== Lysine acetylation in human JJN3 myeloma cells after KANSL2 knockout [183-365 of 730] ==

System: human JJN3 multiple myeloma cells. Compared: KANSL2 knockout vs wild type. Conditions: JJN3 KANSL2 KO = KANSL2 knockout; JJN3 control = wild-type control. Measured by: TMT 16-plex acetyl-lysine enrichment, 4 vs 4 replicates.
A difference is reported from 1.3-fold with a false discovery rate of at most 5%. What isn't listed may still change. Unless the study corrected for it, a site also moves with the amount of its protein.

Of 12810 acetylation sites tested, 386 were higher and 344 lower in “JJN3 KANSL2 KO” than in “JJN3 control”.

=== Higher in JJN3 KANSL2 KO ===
Activated RNA polymerase II transcriptional coactivator p15 (SUB1 K53) [P53999]: 1.6x; SET-binding protein (SETBP1 K536) [Q9Y6X0]: 1.6x; SWI/SNF complex subunit SMARCC1 (SMARCC1 K750) [Q92922]: 1.6x; pre-mRNA 3' end processing protein WDR33 (WDR33 K46) [Q9C0J8]: 1.6x; Protein PRRC2B (PRRC2B K528) [Q5JSZ5]: 1.6x; Aryl hydrocarbon receptor nuclear translocator (ARNT K58) [P27540]: 1.6x; RNA-binding protein 5 (RBM5/RBM10 K542) [P52756]: 1.6x; Ribosomal RNA processing protein 1 homolog B (RRP1B K741) [Q14684]: 1.6x; CREB-regulated transcription coactivator 2 (CRTC2 K25) [Q53ET0]: 1.6x; Protein PRRC2A (PRRC2A K489) [P48634]: 1.6x; SWI/SNF complex subunit SMARCC2 (SMARCC2 K590) [Q8TAQ2]: 1.6x; Nuclear receptor coactivator 3 (NCOA3 K708) [Q9Y6Q9]: 1.6x; Surfeit locus protein 6 (SURF6 K73) [O75683]: 1.6x; Nuclear receptor coactivator 3 (NCOA3 K35) [Q9Y6Q9]: 1.6x; Ubiquitin-conjugating enzyme E2 variant 1 (UBE2V1 K87) [Q13404]: 1.6x; Peroxisomal membrane protein PEX14 (PEX14 K34) [O75381]: 1.6x; Large ribosomal subunit protein eL14 (RPL14 K177) [P50914]: 1.6x; Importin subunit alpha-1 (KPNA2 K22) [P52292]: 1.6x; Cytoplasmic 60S subunit biogenesis factor ZNF622 (ZNF622 K188) [Q969S3]: 1.6x; DNA-binding protein inhibitor ID-1 (ID1 K23) [P41134]: 1.6x; AT-rich interactive domain-containing protein 1A (ARID1A K1811) [O14497]: 1.6x; Nuclear envelope pore membrane protein POM 121C (POM121C K430) [A8CG34]: 1.6x; Ribosome-binding protein 1 (RRBP1 K270) [Q9P2E9]: 1.6x.
Negative elongation factor E (NELFE K95) [P18615]: 1.6x; Bcl-2-associated transcription factor 1 (BCLAF1 K332) [Q9NYF8]: 1.6x; Transcriptional activator Myb (MYB K445) [P10242]: 1.6x; Interferon regulatory factor 5 (IRF5 K96) [Q13568]: 1.6x; Plastin-2 (LCP1 K88) [P13796]: 1.6x; Histone-lysine N-methyltransferase 2C (KMT2C K3847) [Q8NEZ4]: 1.6x; Transcription factor JunB (JUNB K240) [P17275]: 1.6x; Histone-lysine N-methyltransferase 2C (KMT2C K1772) [Q8NEZ4]: 1.6x; Heterogeneous nuclear ribonucleoprotein U-like protein 2 (HNRNPUL2-BSCL2 K26) [H3BQZ7]: 1.6x; Histone-lysine N-methyltransferase 2D (KMT2D K3426) [O14686]: 1.5x; F-box-like/WD repeat-containing protein TBL1XR1 (TBL1XR1 K102) [Q9BZK7]: 1.5x; Heat shock 70 kDa protein 6 (HSPA6 K502) [P17066]: 1.5x; Transcriptional activator Myb (MYB K442) [P10242]: 1.5x; SWI/SNF complex subunit SMARCC1 (SMARCC1 K608) [Q92922]: 1.5x; Nucleophosmin (NPM1 K141) [P06748]: 1.5x; Nucleophosmin (NPM1 K206) [P06748]: 1.5x; Ribosome-binding protein 1 (RRBP1 K280) [Q9P2E9]: 1.5x; E3 ubiquitin-protein ligase TRIM33 (TRIM33 K774) [Q9UPN9]: 1.5x; Nuclear receptor coactivator 2 (NCOA2 K713) [Q15596]: 1.5x; Retinitis pigmentosa 9 protein (RP9 K118) [Q8TA86]: 1.5x; Uncharacterized protein NKAPD1 (NKAPD1 K8) [Q6ZUT1]: 1.5x; AT-rich interactive domain-containing protein 1B (ARID1B K1641) [Q8NFD5]: 1.5x; U3 small nucleolar RNA-interacting protein 2 (RRP9 K12) [O43818]: 1.5x.
DNA repair nuclease/redox regulator APEX1 (APEX1 K7) [P27695]: 1.5x; Probable ribosome biogenesis protein RLP24 (RSL24D1 K141) [Q9UHA3]: 1.5x; tRNA-dihydrouridine(47) synthase [NAD(P)(+)]-like (DUS3L K298) [Q96G46]: 1.5x; Ataxin-1 (ATXN1 K765) [P54253]: 1.5x; SWI/SNF-related matrix-associated actin-dependent regulator of chromatin subfamily A member 4 (SMARCA4 K455) [P51532]: 1.5x; La-related protein 4 (LARP4 K691) [Q71RC2]: 1.5x; tRNA pseudouridine(38/39) synthase (PUS3 K50) [Q9BZE2]: 1.5x; Histone-lysine N-methyltransferase 2D (KMT2D K5) [O14686]: 1.5x; Nucleolar and coiled-body phosphoprotein 1 (NOLC1 K396) [Q14978]: 1.5x; Histone acetyltransferase KAT6A (KAT6A K355) [Q92794]: 1.5x; Myb-binding protein 1A (MYBBP1A K1247) [Q9BQG0]: 1.5x; Endothelial differentiation-related factor 1 (EDF1 K23) [O60869]: 1.5x; Nuclear receptor coactivator 3 (NCOA3 K700) [Q9Y6Q9]: 1.5x; Calcium-responsive transactivator (SS18L1 K13) [O75177]: 1.5x; Neuroblast differentiation-associated protein AHNAK (AHNAK K1268) [Q09666]: 1.5x; Histone-lysine N-methyltransferase 2A (KMT2A K928) [Q03164]: 1.5x; Serine/arginine-rich splicing factor 5 (SRSF5 K167) [Q13243]: 1.5x; Far upstream element-binding protein 2 (KHSRP K121) [Q92945]: 1.5x; Probable ATP-dependent RNA helicase DDX5 (DDX5 K32) [P17844]: 1.5x; Small ribosomal subunit protein eS21 (RPS21 K81) [P63220]: 1.5x; Serine/threonine-protein kinase PAK 2 (PAK2 K62) [Q13177]: 1.5x; Filamin-B (FLNB/FLNA K15) [O75369]: 1.5x; Nucleolar protein 8 (NOL8 K729) [Q76FK4]: 1.5x.
Protein PRRC2A (PRRC2A K35) [P48634]: 1.5x; E3 ubiquitin-protein ligase RBBP6 (RBBP6 K1138) [Q7Z6E9]: 1.5x; Protein NPAT (NPAT K429) [Q14207]: 1.5x; Ribosome-binding protein 1 (RRBP1 K230) [Q9P2E9]: 1.5x; Proteasome subunit alpha type-5 (PSMA5 K91) [P28066]: 1.5x; KH homology domain-containing protein 4 (KHDC4 K73) [Q7Z7F0]: 1.5x; Inhibitor of growth protein 5 (ING5 K154) [Q8WYH8]: 1.5x; Nucleolin (NCL K9) [P19338]: 1.5x; POU class 2 homeobox associating factor 3 (POU2AF3 K18) [A8K830]: 1.5x; Ribosome biogenesis protein BRX1 homolog (BRIX1 K17) [Q8TDN6]: 1.5x; PCNA-associated factor (PCLAF K93) [Q15004]: 1.5x; Mortality factor 4-like protein 1 (MORF4L1 K148) [Q9UBU8]: 1.5x; ATP-dependent RNA helicase DDX42 (DDX42 K25) [Q86XP3]: 1.5x; Activated RNA polymerase II transcriptional coactivator p15 (SUB1 K80) [P53999]: 1.5x; RNA-binding protein 10 (RBM10 K13) [P98175-5]: 1.5x; Zinc finger protein 281 (ZNF281 K792) [Q9Y2X9]: 1.5x; SWI/SNF-related matrix-associated actin-dependent regulator of chromatin subfamily A member 4 (SMARCA4 K496) [P51532]: 1.5x; Runt-related transcription factor 3 (RUNX3 K192) [Q13761]: 1.5x; Cysteine-rich protein 2-binding protein (CSRP2BP K291) [A0A7I2V3N1]: 1.5x; Probable rRNA-processing protein EBP2 (EBNA1BP2 K157) [Q99848]: 1.5x; Protein PRRC2A (PRRC2A K502) [P48634]: 1.5x; Protein strawberry notch homolog 1 (SBNO1 K149) [A3KN83]: 1.5x.

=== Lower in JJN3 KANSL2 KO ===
Microtubule-associated protein 4 (MAP4 K1038) [P27816]: 1.8x; Transcription elongation regulator 1 (TCERG1 K500) [O14776]: 1.8x; Securin-2 (PTTG1 K91) [O95997]: 1.8x; KAT8 regulatory NSL complex subunit 3 (KANSL3 K519) [Q9P2N6]: 1.8x; Cytoskeleton-associated protein 2 (CKAP2 K187) [Q8WWK9]: 1.8x; Acyl carrier protein, mitochondrial (NDUFAB1 K92) [O14561]: 1.8x; WD repeat-containing protein 70 (WDR70 K509) [Q9NW82]: 1.8x; ATPase family AAA domain-containing protein 3B (ATAD3B K573) [Q5T9A4]: 1.8x; Poly(ADP-ribose) polymerase 2 (PARP2 K21) [Q9UGN5]: 1.8x; Zinc finger CCCH domain-containing protein 11A (ZC3H11A K387) [O75152]: 1.8x; Pyruvate dehydrogenase protein X component, mitochondrial (PDHX K172) [O00330]: 1.8x; DNA polymerase delta subunit 3 (POLD3 K282) [Q15054]: 1.8x; Glutathione S-transferase omega-1 (GSTO1 K160) [P78417]: 1.8x; FACT complex subunit SSRP1 (SSRP1 K33) [Q08945]: 1.8x; Sulfotransferase 2B1 (SULT2B1 K139) [O00204]: 1.8x; PHD finger protein 6 (PHF6 K8) [Q8IWS0]: 1.8x; S-phase kinase-associated protein 2 (SKP2 K404) [Q13309]: 1.8x; Dedicator of cytokinesis protein 6 (DOCK6 K1871) [Q96HP0]: 1.8x; Zinc finger protein 74 (ZNF74 K414) [Q16587]: 1.8x; Melanoma-associated antigen D2 (MAGED2 K107) [Q9UNF1]: 1.8x; Zinc finger protein 14 (ZNF14 K529) [P17017]: 1.8x; [Pyruvate dehydrogenase [acetyl-transferring]]-phosphatase 1, mitochondrial (PDP1 K206) [Q9P0J1]: 1.8x; DNA topoisomerase 2-alpha (TOP2A K1151) [P11388]: 1.8x; SWI/SNF-related matrix-associated actin-dependent regulator of chromatin subfamily E member 1-related (HMG20B K31) [Q9P0W2]: 1.7x; KAT8 regulatory NSL complex subunit 1-like protein (KANSL1L K693) [A0AUZ9]: 1.7x; 2-oxoglutarate dehydrogenase, mitochondrial (OGDH K577) [Q02218]: 1.7x; Zinc finger CCHC domain-containing protein 9 (ZCCHC9 K57) [Q8N567]: 1.7x; Pyruvate dehydrogenase protein X component, mitochondrial (PDHX K194) [O00330]: 1.7x; Elongation factor Ts, mitochondrial (TSFM K65) [P43897]: 1.7x.
Protein Daple (CCDC88C K557) [Q9P219]: 1.7x; SAM domain-containing protein SAMSN-1 (SAMSN1 K68) [Q9NSI8]: 1.7x; Histone PARylation factor 1 (HPF1 K7) [Q9NWY4]: 1.7x; Biorientation of chromosomes in cell division protein 1-like 1 (BOD1L1 K3023) [Q8NFC6]: 1.7x; Nucleoporin NDC1 (NDC1 K430) [Q9BTX1]: 1.7x; Chromodomain-helicase-DNA-binding protein 4 (CHD4 K1581) [Q14839]: 1.7x; Histone PARylation factor 1 (HPF1 K249) [Q9NWY4]: 1.7x; NADH dehydrogenase [ubiquinone] 1 alpha subcomplex subunit 6 (NDUFA6 K29) [P56556]: 1.7x; Tubulin alpha-1A chain (TUBA1A K60) [Q71U36]: 1.7x; Charged multivesicular body protein 2b (CHMP2B K114) [Q9UQN3]: 1.7x; Sorting nexin-2 (SNX2 K116) [O60749]: 1.7x; Probable helicase senataxin (SETX K1221) [Q7Z333]: 1.7x; La-related protein 1 (LARP1 K805) [Q6PKG0]: 1.7x; Alpha-ketoglutarate-dependent dioxygenase alkB homolog 3 (ALKBH3 K19) [Q96Q83]: 1.7x; Histone-lysine N-methyltransferase SETD2 (SETD2 K303) [Q9BYW2]: 1.7x; Heat shock protein 75 kDa, mitochondrial (TRAP1 K95) [Q12931]: 1.7x; Replication factor C subunit 1 (RFC1 K318) [P35251]: 1.7x; Histone H1.3 (H1-3 K149) [P16402]: 1.7x; Prolyl 4-hydroxylase subunit alpha-1 (P4HA1 K270) [P13674]: 1.7x; Cytoplasmic aconitate hydratase (ACO1 K379) [P21399]: 1.7x; Histone-lysine N-methyltransferase NSD2 (NSD2 K404) [O96028]: 1.7x; FLYWCH family member 2 (FLYWCH2 K138) [Q96CP2]: 1.6x; KAT8 regulatory NSL complex subunit 1 (KANSL1 K615) [Q7Z3B3]: 1.6x; DNA topoisomerase 2-binding protein 1 (TOPBP1 K1506) [Q92547]: 1.6x; Biorientation of chromosomes in cell division protein 1-like 1 (BOD1L1 K3047) [Q8NFC6]: 1.6x; Menin (MEN1 K502) [O00255]: 1.6x; Ubinuclein-2 (UBN2 K1074) [Q6ZU65]: 1.6x; Zinc finger and SCAN domain-containing protein 21 (ZSCAN21 K31) [Q9Y5A6]: 1.6x; Succinate dehydrogenase [ubiquinone] iron-sulfur subunit, mitochondrial (SDHB K274) [P21912]: 1.6x.
Cytosolic 10-formyltetrahydrofolate dehydrogenase (ALDH1L1 K660) [O75891]: 1.6x; Outer kinetochore KNL1 complex subunit KNL1 (KNL1 K1069) [Q8NG31]: 1.6x; Lysocardiolipin acyltransferase 1 (LCLAT1 K221) [Q6UWP7]: 1.6x; Ran-specific GTPase-activating protein (RANBP1 K190) [P43487]: 1.6x; BCL-6 corepressor-like protein 1 (BCORL1 K768) [Q5H9F3]: 1.6x; DNA polymerase delta subunit 3 (POLD3 K258) [Q15054]: 1.6x; Transcription initiation factor TFIID subunit 1 (TAF1 K1348) [P21675]: 1.6x; Ribonuclease H2 subunit B (RNASEH2B K278) [Q5TBB1]: 1.6x; Acetyl-coenzyme A synthetase, cytoplasmic (ACSS2 K418) [Q9NR19]: 1.6x; Transcription intermediary factor 1-beta (TRIM28 K319) [Q13263]: 1.6x; Bromodomain-containing protein 4 (BRD4 K694) [O60885]: 1.6x; Gamma-interferon-inducible protein 16 (IFI16 K400) [Q16666]: 1.6x; Filamin-A (FLNA K837) [P21333]: 1.6x; NADH-cytochrome b5 reductase 3 (CYB5R3 K115) [P00387]: 1.6x; Dihydrolipoyllysine-residue acetyltransferase component of pyruvate dehydrogenase complex, mitochondrial (DLAT K547) [P10515]: 1.6x; 2-5A-dependent ribonuclease (RNASEL K642) [Q05823]: 1.6x; Protein Mis18-alpha (MIS18A K22) [Q9NYP9]: 1.6x; Alkyldihydroxyacetonephosphate synthase, peroxisomal (AGPS K476) [O00116]: 1.6x; Heat shock 70 kDa protein 4L (HSPA4L K68) [O95757]: 1.6x; Pyruvate dehydrogenase protein X component, mitochondrial (PDHX K120) [O00330]: 1.6x; Hematopoietic lineage cell-specific protein (HCLS1 K41) [P14317]: 1.6x; 2-5A-dependent ribonuclease (RNASEL K684) [Q05823]: 1.6x; Gamma-interferon-inducible protein 16 (IFI16 K190) [Q16666]: 1.6x; Activating signal cointegrator 1 complex subunit 3 (ASCC3 K436) [Q8N3C0]: 1.6x; Perilipin-3 (PLIN3 K65) [O60664]: 1.6x; Decapping and exoribonuclease protein (DXO K12) [O77932]: 1.6x; Four and a half LIM domains protein 1 (FHL1 K86) [Q13642]: 1.6x; Pre-rRNA-processing protein TSR2 homolog (TSR2 K128) [Q969E8]: 1.6x; NADH dehydrogenase [ubiquinone] iron-sulfur protein 3, mitochondrial (NDUFS3 K259) [O75489]: 1.6x.
KAT8 regulatory NSL complex subunit 1 (KANSL1 K600) [Q7Z3B3]: 1.6x; Retinoblastoma-associated protein (RB1 K873) [P06400]: 1.6x; Bromodomain-containing protein 3 (BRD3 K304) [Q15059]: 1.5x; Leydig cell tumor 10 kDa protein homolog (C19orf53 K96) [Q9UNZ5]: 1.5x; Double-strand break repair protein MRE11 (MRE11 K673) [P49959]: 1.5x.